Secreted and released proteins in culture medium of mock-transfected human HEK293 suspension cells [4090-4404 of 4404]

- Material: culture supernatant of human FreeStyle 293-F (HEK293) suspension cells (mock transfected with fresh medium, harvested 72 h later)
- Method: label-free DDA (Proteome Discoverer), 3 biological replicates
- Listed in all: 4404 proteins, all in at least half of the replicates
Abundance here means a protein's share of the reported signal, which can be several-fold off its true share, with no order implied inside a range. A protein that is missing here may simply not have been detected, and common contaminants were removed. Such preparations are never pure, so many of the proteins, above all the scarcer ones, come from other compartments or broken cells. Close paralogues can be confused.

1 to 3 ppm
ABHD11 (Protein ABHD11) [H7BZ58]; ACP2 (Lysosomal acid phosphatase) [E9PHY0]; AGT (Angiotensinogen) [P01019]; ANAPC4 (Anaphase-promoting complex subunit 4) [Q9UJX5]; APOO (MICOS complex subunit MIC26) [Q9BUR5]; ARHGAP35 (Rho GTPase-activating protein 35) [Q9NRY4]; ATE1 (Arginyl-tRNA--protein transferase 1) [O95260]; ATF2 (Cyclic AMP-dependent transcription factor ATF-2) [B8ZZU6]; ATL2 (Atlastin-2) [Q8NHH9]; ATP5J2-PTCD1 (ATP5MF-PTCD1 readthrough) [G3V325]; ATP5MK (ATP synthase F(0) complex subunit k, mitochondrial) [Q96IX5]; BCOR (BCL-6 corepressor) [Q6W2J9]; C18orf8 (Regulator of MON1-CCZ1 complex) [K7ENL9]; C19orf47 (Uncharacterized protein C19orf47) [Q8N9M1]; C19orf70 (MICOS complex subunit MIC13) [A0A140TA86]; CAAP1 (Caspase activity and apoptosis inhibitor 1) [Q9H8G2]; CAMKK2 (Calcium/calmodulin-dependent protein kinase kinase 2) [Q96RR4]; CCDC127 (Coiled-coil domain-containing protein 127) [Q96BQ5]; CCZ1B (Vacuolar fusion protein CCZ1 homolog B) [P86790]; CEP290 (Centrosomal protein of 290 kDa) [J3KNF5]; CHCHD3 (MICOS complex subunit MIC19) [C9JRZ6]; CHP1 (Calcineurin B homologous protein 1) [Q99653]; CMC1 (COX assembly mitochondrial protein homolog) [Q7Z7K0].
CNN2 (Calponin) [B4DDF4]; CNOT4 (CCR4-NOT transcription complex subunit 4) [O95628]; COA6 (Cytochrome c oxidase assembly factor 6 homolog) [Q5JTJ3]; COMMD6 (COMM domain-containing protein 6) [Q7Z4G1]; COX15 (Heme A synthase COX15) [Q7KZN9]; CRAT (Carnitine O-acetyltransferase) [P43155]; CUEDC2 (CUE domain-containing protein 2) [Q9H467]; CWC25 (Pre-mRNA-splicing factor CWC25 homolog) [Q9NXE8]; DDX59 (Probable ATP-dependent RNA helicase DDX59) [Q5T1V6]; DEGS1 (Sphingolipid delta(4)-desaturase DES1) [O15121]; DHRS4 (Dehydrogenase/reductase SDR family member 4) [Q9BTZ2]; DHX57 (Putative ATP-dependent RNA helicase DHX57) [Q6P158]; DIDO1 (Death-inducer obliterator 1) [Q9BTC0]; DLGAP4 (Disks large-associated protein 4) [Q9Y2H0]; DNAJB12 (DnaJ homolog subfamily B member 12) [Q9NXW2]; DNAJC12 (DnaJ homolog subfamily C member 12) [Q9UKB3]; DROSHA (Ribonuclease 3) [Q9NRR4]; DUS1L (tRNA-dihydrouridine(16/17) synthase) [H0YGW8]; DYNLT3 (Dynein light chain Tctex-type 3) [A6NGJ0]; ECT2 (Protein ECT2) [Q9H8V3]; EPS8 (Epidermal growth factor receptor kinase substrate 8) [Q12929]; ERGIC3 (Endoplasmic reticulum-Golgi intermediate compartment protein 3) [H0Y5K5]; ERLIN2 (Erlin-2) [O94905].
FAF2 (FAS-associated factor 2) [Q96CS3]; FAM120B (Constitutive coactivator of peroxisome proliferator-activated receptor gamma) [F5GY05]; FBXL20 (F-box/LRR-repeat protein 20) [Q96IG2]; FIBP (Acidic fibroblast growth factor intracellular-binding protein) [O43427]; FKBP9 (Peptidyl-prolyl cis-trans isomerase FKBP9) [O95302]; FLT1 (Vascular endothelial growth factor receptor 1) [P17948]; FOXRED1 (FAD-dependent oxidoreductase domain-containing protein 1) [Q96CU9]; FTSJ3 (pre-rRNA 2'-O-ribose RNA methyltransferase FTSJ3) [Q8IY81]; GADD45GIP1 (Large ribosomal subunit protein mL64) [Q8TAE8]; GAK (Cyclin-G-associated kinase) [O14976]; GK (Glycerol kinase) [P32189]; GTF2H2 (General transcription factor IIH subunit 2) [Q13888]; H3BN98 (40S ribosomal protein S15a); HAUS1 (HAUS augmin-like complex subunit 1) [Q96CS2]; HERC5 (E3 ISG15--protein ligase HERC5) [Q9UII4]; IFIT5 (Interferon-induced protein with tetratricopeptide repeats 5) [Q13325]; IFT81 (Intraflagellar transport protein 81 homolog) [Q8WYA0]; INCENP (Inner centromere protein) [Q9NQS7]; ITSN2 (Intersectin-2) [Q9NZM3]; KATNA1 (Katanin p60 ATPase-containing subunit A1) [O75449]; KCMF1 (E3 ubiquitin-protein ligase KCMF1) [Q9P0J7]; KIF7 (Kinesin-like protein KIF7) [Q2M1P5]; LLPH (Protein LLP homolog) [Q9BRT6].
LMBRD1 (Lysosomal cobalamin transport escort protein LMBD1) [Q9NUN5]; LMO7 (LIM domain only protein 7) [E9PMT2]; LNPEP (Leucyl-cystinyl aminopeptidase) [Q9UIQ6]; LSM14B (Protein LSM14 homolog B) [Q9BX40]; LYRM2 (LYR motif-containing protein 2) [Q9NU23]; MAP2K3 (Dual specificity mitogen-activated protein kinase kinase 3) [P46734]; MAP9 (Microtubule-associated protein 9) [Q49MG5]; MBOAT7 (Membrane-bound acylglycerophosphatidylinositol O-acyltransferase MBOAT7) [Q96N66]; MED15 (Mediator of RNA polymerase II transcription subunit 15) [G3V1P5]; METTL16 (RNA N(6)-adenosine-methyltransferase METTL16) [Q86W50]; MINK1 (Misshapen-like kinase 1) [Q8N4C8]; MIOS (GATOR2 complex protein MIOS) [Q9NXC5]; MKLN1 (Muskelin) [Q9UL63]; MLLT11 (Protein AF1q) [Q13015]; MOSPD2 (Motile sperm domain-containing protein 2) [Q8NHP6]; MRPL14 (Large ribosomal subunit protein uL14m) [Q6P1L8]; MRPL24 (Large ribosomal subunit protein uL24m) [Q96A35]; MRPL37 (Large ribosomal subunit protein mL37) [Q9BZE1]; MRPL43 (39S ribosomal protein L43, mitochondrial) [H0Y6Y8]; MRPL50 (Large ribosomal subunit protein mL50) [Q8N5N7]; MSMO1 (Methylsterol monooxygenase 1) [Q15800]; MT-ND5 (NADH-ubiquinone oxidoreductase chain 5) [P03915]; MT2A (Metallothionein-2) [P02795].
MYO9B (Unconventional myosin-IXb) [M0R0P8]; MZT2B (Mitotic-spindle organizing protein 2B) [H7C173]; NACC1 (Nucleus accumbens-associated protein 1) [Q96RE7]; NADSYN1 (Glutamine-dependent NAD(+) synthetase) [Q6IA69]; NBN (Nibrin) [O60934]; NCBP3 (Nuclear cap-binding protein subunit 3) [Q53F19]; NDUFA13 (NADH dehydrogenase [ubiquinone] 1 alpha subcomplex subunit 13) [Q9P0J0]; NDUFA8 (NADH dehydrogenase [ubiquinone] 1 alpha subcomplex subunit 8) [P51970]; NEDD4L (E3 ubiquitin-protein ligase NEDD4-like) [Q96PU5]; NHP2 (Ribonucloprotein) [D6RCB9]; NMT2 (Glycylpeptide N-tetradecanoyltransferase 2) [O60551]; NOC4L (Nucleolar complex protein 4 homolog) [Q9BVI4]; NOL6 (Nucleolar protein 6) [Q9H6R4]; NUP35 (Nucleoporin NUP35) [Q8NFH5]; NUP58 (Nucleoporin p58/p45) [Q9BVL2]; NUP88 (Nuclear pore complex protein Nup88) [Q99567]; PHKA1 (Phosphorylase b kinase regulatory subunit) [A6NMN0]; PIGK (GPI-anchor transamidase) [Q92643]; PLA2G4A (Cytosolic phospholipase A2) [P47712]; PLCG2 (1-phosphatidylinositol 4,5-bisphosphate phosphodiesterase gamma-2) [P16885]; PLEKHA5 (Pleckstrin homology domain-containing family A member 5) [Q9HAU0]; PMS2 (Mismatch repair endonuclease PMS2) [P54278]; POGLUT1 (Protein O-glucosyltransferase 1) [Q8NBL1].
POLB (DNA polymerase beta) [E7EW18]; POM121C (Nuclear envelope pore membrane protein POM 121C) [A8CG34]; PPHLN1 (Periphilin-1) [Q8NEY8]; PRR36 (Proline-rich protein 36) [Q9H6K5]; RAB6B (Ras-related protein Rab-6B) [Q9NRW1]; RABL3 (Rab-like protein 3) [Q5HYI8]; RAPH1 (Ras-associated and pleckstrin homology domains-containing protein 1) [C9J164]; RBMS1 (RNA-binding motif, single-stranded-interacting protein 1) [F6Y5H0]; RFX5 (DNA-binding protein RFX5) [F8W689]; RNF138 (E3 ubiquitin-protein ligase RNF138) [Q8WVD3]; RNF20 (E3 ubiquitin-protein ligase BRE1A) [Q5VTR2]; RPRD2 (Regulation of nuclear pre-mRNA domain-containing protein 2) [Q5VT52]; RRP1 (Ribosomal RNA processing protein 1 homolog A) [P56182]; SDE2 (Splicing regulator SDE2) [Q6IQ49]; SELENOH (Selenoprotein H) [H0YE28]; SETMAR (Histone-lysine N-methyltransferase SETMAR) [Q53H47]; SHC1 (SHC-transforming protein 1) [P29353]; SLBP (Histone RNA hairpin-binding protein) [F8W8D3]; SLC30A1 (Proton-coupled zinc antiporter SLC30A1) [Q9Y6M5]; SMARCB1 (SWI/SNF-related matrix-associated actin-dependent regulator of chromatin subfamily B member 1) [G5E975]; SMARCD1 (SWI/SNF-related matrix-associated actin-dependent regulator of chromatin subfamily D member 1) [Q96GM5]; SPTLC2 (Serine palmitoyltransferase 2) [O15270]; STAU2 (Double-stranded RNA-binding protein Staufen homolog 2) [E7EVJ4].
STX5 (Syntaxin-5) [Q13190]; SUGP1 (SURP and G-patch domain-containing protein 1) [Q8IWZ8]; TAF9B (Transcription initiation factor TFIID subunit 9B) [Q9HBM6]; TARS3 (Threonine--tRNA ligase 2, cytoplasmic) [A2RTX5]; TBPL1 (TATA box-binding protein-like 1) [P62380]; TEFM (Transcription elongation factor, mitochondrial) [Q96QE5]; TERF2 (Telomeric repeat-binding factor 2) [Q15554]; TFIP11 (Tuftelin-interacting protein 11) [Q9UBB9]; TMED1 (Transmembrane emp24 domain-containing protein 1) [Q13445]; TMEM14C (Transmembrane protein 14C) [Q9P0S9]; TMLHE (Trimethyllysine dioxygenase, mitochondrial) [Q9NVH6]; TPX2 (Targeting protein for Xklp2) [Q9ULW0]; TRAFD1 (TRAF-type zinc finger domain-containing protein 1) [O14545]; TRAM1 (Translocating chain-associated membrane protein 1) [Q15629]; TRMT1L (tRNA (guanine(27)-N(2))-dimethyltransferase) [Q7Z2T5]; TTC39A (Tetratricopeptide repeat protein 39A) [Q5SRH9]; TXNRD2 (Thioredoxin-disulfide reductase) [A0A182DWF2]; TYSND1 (Peroxisomal leader peptide-processing protease) [Q2T9J0]; UQCC4 (Ubiquinol-cytochrome c reductase complex assembly factor 4) [Q4G0I0]; UTP18 (U3 small nucleolar RNA-associated protein 18 homolog) [Q9Y5J1]; VARS2 (Valyl-tRNA synthetase) [A0A0G2JL52]; VIPAS39 (Spermatogenesis-defective protein 39 homolog) [G3V4K3]; VWA9 (Integrator complex subunit 14) [B4DJL6].
WDR59 (GATOR2 complex protein WDR59) [Q6PJI9]; WIZ (Protein Wiz) [M0QXA7]; WNT11 (Protein Wnt-11) [O96014]; ZC3HC1 (Zinc finger C3HC-type protein 1) [Q86WB0]; ZMIZ2 (Zinc finger MIZ domain-containing protein 2) [Q8NF64]; ZNF346 (Zinc finger protein 346) [Q9UL40]; ZNF503 (Zinc finger protein 503) [Q96F45]; ZNF512B (Zinc finger protein 512B) [Q96KM6].

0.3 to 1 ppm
ACSF3 (Malonate--CoA ligase ACSF3, mitochondrial) [Q4G176]; AGAP1 (Arf-GAP with GTPase, ANK repeat and PH domain-containing protein 1) [A0A087X1U1]; ATP5F1EP2 (ATP synthase subunit epsilon-like protein, mitochondrial) [Q5VTU8]; BAIAP2 (Brain-specific angiogenesis inhibitor 1-associated protein 2) [I3L2M4]; BET1 (BET1 homolog) [H7C1N3]; BTAF1 (TATA-binding protein-associated factor 172) [A0A0A0MTH9]; CACUL1 (CDK2-associated and cullin domain-containing protein 1) [Q86Y37]; CAMLG (Guided entry of tail-anchored proteins factor CAMLG) [P49069]; CAMSAP2 (Calmodulin-regulated spectrin-associated protein 2) [Q08AD1]; CCDC9 (Coiled-coil domain-containing protein 9) [A0A2R8Y4Z8]; CHN1 (N-chimaerin) [P15882]; CHPT1 (Cholinephosphotransferase 1) [Q8WUD6]; CHTF18 (Chromosome transmission fidelity protein 18 homolog) [Q8WVB6]; COBLL1 (Cordon-bleu protein-like 1) [A0A590PXD8]; COG6 (Conserved oligomeric Golgi complex subunit 6) [Q9Y2V7]; COMMD10 (COMM domain-containing protein 10) [Q9Y6G5]; CPT1A (Carnitine O-palmitoyltransferase 1, liver isoform) [P50416]; CSNK1D (Casein kinase I isoform delta) [H7BYT1]; CXXC1 (CXXC-type zinc finger protein 1) [A0A669KB29]; DDX56 (Probable ATP-dependent RNA helicase DDX56) [Q9NY93]; DMAP1 (DNA methyltransferase 1-associated protein 1) [Q9NPF5]; DMD (Dystrophin) [A0A5H1ZRR9]; DNM1 (Dynamin GTPase) [A0A0D9SFB1]; DPY30 (Protein dpy-30 homolog) [Q9C005]; ECD (Protein ecdysoneless homolog) [O95905]; ENOSF1 (L-fuconate dehydratase) [A0A3F2YNX7]; EP300 (Histone acetyltransferase p300) [Q09472].
ERLIN1 (Erlin-1) [O75477]; FADD (FAS-associated death domain protein) [Q13158]; FAR1 (Fatty acyl-CoA reductase 1) [Q8WVX9]; FIG4 (Polyphosphoinositide phosphatase) [Q92562]; FOCAD (Focadhesin) [Q5VW36]; GAR1 (H/ACA ribonucleoprotein complex subunit 1) [Q9NY12]; GCAT (2-amino-3-ketobutyrate coenzyme A ligase, mitochondrial) [O75600]; GLCCI1 (Glucocorticoid-induced transcript 1 protein) [Q86VQ1]; GLYR1 (Cytokine-like nuclear factor N-PAC) [Q49A26]; HDHD3 (Haloacid dehalogenase-like hydrolase domain-containing protein 3) [Q9BSH5]; INPP5K (Inositol polyphosphate 5-phosphatase K) [C9JZB0]; IQGAP2 (Ras GTPase-activating-like protein IQGAP2) [E7EWC2]; IRF2BPL (Probable E3 ubiquitin-protein ligase IRF2BPL) [Q9H1B7]; ISCA2 (Iron-sulfur cluster assembly 2 homolog, mitochondrial) [Q86U28]; KIF15 (Kinesin-like protein KIF15) [Q9NS87]; KIF20A (Kinesin-like protein KIF20A) [O95235]; KIF22 (Kinesin-like protein KIF22) [Q14807]; KMT2D (Histone-lysine N-methyltransferase 2D) [O14686]; LNPK (Endoplasmic reticulum junction formation protein lunapark) [Q9C0E8]; LSG1 (Large subunit GTPase 1 homolog) [Q9H089]; MARCHF5 (E3 ubiquitin-protein ligase MARCHF5) [Q9NX47]; MARS2 (Methionine--tRNA ligase, mitochondrial) [Q96GW9]; MBNL1 (Muscleblind-like protein 1) [A0A0A0MQX8]; MCCC1 (Methylcrotonoyl-CoA carboxylase subunit alpha, mitochondrial) [Q96RQ3]; MED23 (Mediator of RNA polymerase II transcription subunit 23) [Q9ULK4]; MED4 (Mediator of RNA polymerase II transcription subunit 4) [Q9NPJ6]; MPC2 (Mitochondrial pyruvate carrier) [Q5R3B4].
MPDZ (Multiple PDZ domain protein) [B7ZB24]; MPHOSPH8 (M-phase phosphoprotein 8) [Q99549]; MRFAP1 (MORF4 family-associated protein 1) [Q9Y605]; MRPL42 (Large ribosomal subunit protein mL42) [Q9Y6G3]; MRPL47 (Large ribosomal subunit protein uL29m) [Q9HD33]; MRPS18B (Small ribosomal subunit protein mS40) [Q9Y676]; MRRF (Ribosome-recycling factor, mitochondrial) [Q96E11]; MRTFB (Myocardin-related transcription factor B) [Q9ULH7]; MT-ATP8 (ATP synthase F(0) complex subunit 8) [P03928]; MT-CO1 (Cytochrome c oxidase subunit 1) [P00395]; MTFR1L (Mitochondrial fission regulator 1-like) [Q9H019]; MTMR6 (Phosphatidylinositol-3,5-bisphosphate 3-phosphatase MTMR6) [Q9Y217]; MYEF2 (Myelin expression factor 2) [A0A0A0MR39]; NCAPH2 (Condensin-2 complex subunit H2) [A0A0A6YYG7]; NEPRO (Nucleolus and neural progenitor protein) [Q6NW34]; NFKB1 (Nuclear factor NF-kappa-B p105 subunit) [A0A494C1E9]; NFKBIB (NF-kappa-B inhibitor beta) [G5E9C2]; NFRKB (Nuclear factor related to kappa-B-binding protein) [Q6P4R8]; NFYB (Nuclear transcription factor Y subunit beta) [P25208]; NKIRAS2 (NF-kappa-B inhibitor-interacting Ras-like protein 2) [Q9NYR9]; NMU (Neuromedin-U) [P48645]; NOP9 (Nucleolar protein 9) [Q86U38]; NUDT4 (Diphosphoinositol polyphosphate phosphohydrolase 2) [Q9NZJ9]; OBI1 (ORC ubiquitin ligase 1) [Q5W0B1]; OCIAD2 (OCIA domain-containing protein 2) [Q56VL3]; ODR4 (Protein odr-4 homolog) [Q5SWX8]; OSBPL10 (Oxysterol-binding protein-related protein 10) [Q9BXB5].
OSTN (Osteocrin) [P61366]; PALD1 (Paladin) [Q9ULE6]; PARN (Poly(A)-specific ribonuclease PARN) [A0A494C0W0]; PC (Pyruvate carboxylase, mitochondrial) [P11498]; PDPR (Pyruvate dehydrogenase phosphatase regulatory subunit, mitochondrial) [Q8NCN5]; PEX14 (Peroxisomal membrane protein PEX14) [O75381]; PIP4P1 (Type 1 phosphatidylinositol 4,5-bisphosphate 4-phosphatase) [Q86T03]; PODXL (Podocalyxin) [O00592]; POFUT2 (GDP-fucose protein O-fucosyltransferase 2) [Q9Y2G5]; POLRMT (DNA-directed RNA polymerase, mitochondrial) [O00411]; POMGNT2 (Protein O-linked-mannose beta-1,4-N-acetylglucosaminyltransferase 2) [Q8NAT1]; PRR3 (Proline-rich protein 3) [P79522]; PTGES2 (Prostaglandin E synthase 2) [Q9H7Z7]; RABAC1 (PRA1 family protein) [M0R3D4]; RABGEF1 (Rab5 GDP/GTP exchange factor) [E9PFK9]; RANBP10 (Ran-binding protein 10) [Q6VN20]; RB1 (Retinoblastoma-associated protein) [A0A3B3IS71]; RINT1 (RAD50-interacting protein 1) [Q6NUQ1]; RIOX1 (Ribosomal oxygenase 1) [Q9H6W3]; RTKN (Rhotekin) [Q9BST9]; RTN4RL1 (Reticulon-4 receptor-like 1) [Q86UN2]; SCML2 (Sex comb on midleg-like protein 2) [Q9UQR0]; SDR39U1 (Epimerase family protein SDR39U1) [Q9NRG7]; SENP2 (Sentrin-specific protease 2) [Q9HC62]; SH3PXD2A (SH3 and PX domain-containing protein 2A) [Q5TCZ1]; SLC35E1 (Solute carrier family 35 member E1) [Q96K37]; SMARCAL1 (SWI/SNF-related matrix-associated actin-dependent regulator of chromatin subfamily A-like protein 1) [Q9NZC9].
SMN1 (Survival motor neuron protein) [Q16637]; SPECC1 (Cytospin-B) [Q5M775]; SPINDOC (Spindlin interactor and repressor of chromatin-binding protein) [Q9BUA3]; SPRYD7 (SPRY domain-containing protein 7) [Q5W111]; SRBD1 (S1 RNA-binding domain-containing protein 1) [Q8N5C6]; STK38L (Serine/threonine-protein kinase 38-like) [Q9Y2H1]; STXBP4 (Syntaxin-binding protein 4) [B5MCT9]; SUZ12 (Polycomb protein SUZ12) [Q15022]; SVIL (Supervillin) [A0A6I8PIX7]; TBC1D23 (TBC1 domain family member 23) [Q9NUY8]; THADA (tRNA (32-2'-O)-methyltransferase regulator THADA) [Q6YHU6]; THEM6 (Protein THEM6) [Q8WUY1]; TIPIN (TIMELESS-interacting protein) [Q9BVW5]; TMED5 (Transmembrane emp24 domain-containing protein 5) [Q9Y3A6]; TMEM97 (Sigma intracellular receptor 2) [Q5BJF2]; TMF1 (TATA element modulatory factor) [P82094]; TNRC6B (Trinucleotide repeat-containing gene 6B protein) [H0Y720]; TOMM20 (Mitochondrial import receptor subunit TOM20 homolog) [Q15388]; TP53BP2 (Apoptosis-stimulating of p53 protein 2) [Q13625]; TRMT61A (tRNA (adenine(58)-N(1))-methyltransferase catalytic subunit TRMT61A) [Q96FX7]; TRNAU1AP (tRNA selenocysteine 1-associated protein 1) [Q9NX07]; TSPO (Translocator protein) [P30536]; TUBGCP3 (Gamma-tubulin complex component 3) [Q96CW5]; TXN2 (Thioredoxin, mitochondrial) [Q99757]; UGT8 (2-hydroxyacylsphingosine 1-beta-galactosyltransferase) [Q16880]; UTP4 (U3 small nucleolar RNA-associated protein 4 homolog) [A0A0J9YWM9]; VPS13C (Intermembrane lipid transfer protein VPS13C) [Q709C8].
WDR45 (WD repeat domain phosphoinositide-interacting protein 4) [A0A0U1RQG6]; WDR62 (WD repeat-containing protein 62) [O43379]; ZNF622 (Cytoplasmic 60S subunit biogenesis factor ZNF622) [Q969S3]; ZNF691 (Zinc finger protein 691) [Q5VV50]; ZNF768 (Zinc finger protein 768) [H3BS42].

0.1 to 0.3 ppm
CDK2AP1 (Cyclin-dependent kinase 2-associated protein 1) [O14519]; FBXO7 (F-box only protein 7) [Q9Y3I1]; HARS2 (Histidine--tRNA ligase) [A0A2R8Y5P7]; KDELR1 (ER lumen protein-retaining receptor 1) [P24390]; NDUFAF7 (Protein arginine methyltransferase NDUFAF7, mitochondrial) [Q7L592]; OSTC (Oligosaccharyltransferase complex subunit) [A0A087WUD3].